**Proteins secreted by starved Dictyostelium discoideum amoebae**

Dictyostelium discoideum amoebae were grown in shaken suspension, washed, and held for six hours at high density in a nutrient-free phosphate buffer with sorbitol and calcium. The cells were removed by gentle centrifugation and filtration, and the proteins left in the buffer were identified. Starved amoebae release much of their lysosomal content into the medium, and this material was sampled as a source of candidate factors that lyse bacteria outside the cell.

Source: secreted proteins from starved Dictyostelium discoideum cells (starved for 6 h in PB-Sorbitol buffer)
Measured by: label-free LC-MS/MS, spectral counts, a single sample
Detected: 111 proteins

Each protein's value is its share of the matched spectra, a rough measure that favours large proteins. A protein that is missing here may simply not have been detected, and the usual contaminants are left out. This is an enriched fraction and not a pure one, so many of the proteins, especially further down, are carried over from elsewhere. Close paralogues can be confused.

rank	gene	protein	share (%)
1	manA	Lysosomal alpha-mannosidase	5.4
2	cprG	Cysteine proteinase 7	3.2
3	cprE	Cysteine proteinase 5	2.6
4	DDB_G0290333	Peptidase S53 domain-containing protein	2.4
5	gluA	Lysosomal beta glucosidase	2.2
6	ctsD	Cathepsin D	2.2
7	crtA	Calreticulin	2.1
8	V4-7	Peptidase S8 and S53 domain-containing protein	2
9	cadA	Calcium-dependent cell adhesion molecule 1	1.9
10	DDB_G0291191	Cysteine protease	1.9
11	DDB_G0275693	Dipeptidyl aminopeptidase	1.9
12	cprD	Cysteine proteinase 4	1.9
13	cprF	Cysteine proteinase 6	1.8
14	hexa1	Beta-hexosaminidase subunit A1	1.4
15	aprA	Autocrine proliferation repressor protein A	1.4
16	DDB_G0270488	EGF-like domain-containing protein	1.4
17	DDB_G0286197	Peptidase C45 hydrolase domain-containing protein	1.2
18	ctsZ	cathepsin X	1.2
19	psiH	Protein psiH	1.1
20	sibE	Integrin beta-like protein E	1.1
21	p80	Protein P80	0.99
22	amyA	alpha-amylase	0.99
23	cfaC	Counting factor-associated protein C	0.99
24	ctsB	Cathepsin B	0.99
25	DDB_G0288289	Beta-xylosidase-like protein	0.99
26	gerD	Germination protein	0.99
27	DDB_G0270074	Endoglycoceramidase	0.99
28	DDB_G0293204	Peptidase S9 prolyl oligopeptidase catalytic domain-containing protein	0.99
29	psiP	Protein psiP	0.99
30	vacA	Vacuolin-A	0.99
31	DDB_G0285923	Uncharacterized protein	0.99
32	plbA	Phospholipase B-like protein A	0.88
33	DDB_G0272785	Saposin B-type domain-containing protein	0.88
34	DDB_G0280159	Peptidase S9 prolyl oligopeptidase catalytic domain-containing protein	0.88
35	DDB_G0269740	IPT/TIG domain-containing protein	0.88
36	DDB_G0286651	Saposin B domain-containing protein	0.88
37	p17	Secreted protein A	0.88
38	DDB_G0281067	Uncharacterized transmembrane protein DDB_G0281067	0.77
39	gaa	Maltase	0.77
40	DDB_G0293492	Probable GH family 25 lysozyme 4	0.77
41	DDB_G0284339	Saposin B domain-containing protein	0.77
42	argE	Acetylornithine deacetylase	0.77
43	DDB_G0286953	FZ domain-containing protein	0.77
44	DDB_G0280187	cathepsin X	0.77
45	DDB_G0287491	Paramecium surface antigen repeat-containing protein	0.77
46	pldZ	Phospholipase D Z	0.66
47	DDB_G0278563	Transglycosylase SLT domain-containing protein	0.66
48	DDB_G0275911	Kelch repeat-containing protein	0.66
49	ADA2	Adenosine deaminase 2	0.66
50	sgmA	Sphingomyelin phosphodiesterase A	0.66
51	cfaD	Counting factor associated protein D	0.66
52	DDB_G0293014	Serine protease K12H4.7	0.66
53	DDB_G0269616	Saposin B domain-containing protein	0.66
54	DDB_G0267570	Uncharacterized protein	0.66
55	gp130	Glycoprotein 130	0.66
56	alyL	Putative lysozyme-like protein	0.66
57	DDB_G0295845	Ribonuclease T2	0.66
58	DDB_G0290139	Peptidase S28 family protein	0.55
59	plbE	Phospholipase B-like protein E	0.55
60	DDB_G0282153	Saposin B-type domain-containing protein	0.55
61	DDB_G0291324	Carbohydrate-binding domain-containing protein	0.55
62	DDB_G0274181	Probable GH family 25 lysozyme 2	0.55
63	DD7-1	Galactose-binding domain-containing protein	0.55
64	alrA	Aldose reductase A	0.55
65	rliB	Protein rliB	0.55
66	sibA	Integrin beta-like protein A	0.55
67	DDB_G0270070	Mitochondrial cardiolipin hydrolase	0.55
68	cpiB	Cystatin-A2	0.44
69	treh	Trehalase	0.44
70	DDB_G0279747	L,D-TPase catalytic domain-containing protein	0.44
71	psiL	Protein psiL	0.44
72	DDB_G0268222	Purple acid phosphatase	0.44
73	DDB_G0287403	Transmembrane protein	0.44
74	sapA	Saposin A	0.44
75	act1	Major actin	0.44
76	DDB_G0276821	Putative aldehyde dehydrogenase family 7 member A1 homolog	0.44
77	DDB_G0293644	PH domain-containing protein	0.44
78	DDB_G0288931	Uncharacterized protein	0.44
79	DDB_G0286307	Uncharacterized protein	0.44
80	ppt1	Palmitoyl-protein thioesterase 1	0.44
81	DDB_G0275107	Beta-lactamase-related domain-containing protein	0.44
82	DDB_G0268870	Uncharacterized protein	0.33
83	DD3-3	Protein DD3-3	0.33
84	cpvl	Probable serine carboxypeptidase CPVL	0.33
85	bip2	Luminal-binding protein 2	0.33
86	pdi2	Protein disulfide-isomerase 2	0.33
87	dscA-1	Discoidin-1 subunit A	0.33
88	DDB_G0293366	NLP/P60 domain-containing protein	0.33
89	dcd1A	Protein dcd1A	0.33
90	cf60	Counting factor 60	0.33
91	DDB_G0283087	Carboxylic ester hydrolase	0.33
92	DDB_G0269716	Peptidase C39-like domain-containing protein	0.33
93	DDB_G0283989	Peptidase S9 prolyl oligopeptidase catalytic domain-containing protein	0.33
94	DDB_G0273085	SMP-30/Gluconolactonase/LRE-like region domain-containing protein	0.33
95	plbF	Phospholipase B-like protein F	0.33
96	cmfA	Conditioned medium factor	0.33
97	dscE	Discoidin-2	0.33
98	29C	Secreted protein B	0.33
99	DDB_G0293066	Transmembrane protein	0.33
100	dcd1B	Protein dcd1B	0.33
101	DDB_G0291572	EB domain-containing protein	0.33
102	DDB_G0291344	Carboxylic ester hydrolase	0.33
103	DDB_G0290409	Serine protease K12H4.7	0.33
104	DDB_G0288563	Peptidase C1A papain C-terminal domain-containing protein	0.33
105	DDB_G0285823	Carboxypeptidase Q	0.33
106	DDB_G0285459	Tyrosine specific protein phosphatases domain-containing protein	0.33
107	DDB_G0283127	Uncharacterized protein	0.33
108	DDB_G0282061	Uncharacterized transmembrane protein DDB_G0282061	0.33
109	DDB_G0278401	Uncharacterized protein	0.33
110	DDB_G0276309	EGF-like domain-containing protein	0.33
111	DDB_G0270922	Uncharacterized protein	0.33

Lysosomal hydrolases dominate the top of the list: lysosomal alpha-mannosidase, beta-glucosidase and beta-hexosaminidase, several cysteine proteinases, and cathepsins B, D and X. Saposin-domain proteins and a GH25 lysozyme, both candidate bacteriolytic factors, are also present. So are density-sensing secreted signals such as the autocrine proliferation repressor AprA and the counting-factor proteins CfaC and CfaD. Values are each protein's share of the sample's spectral counts, not absolute amounts.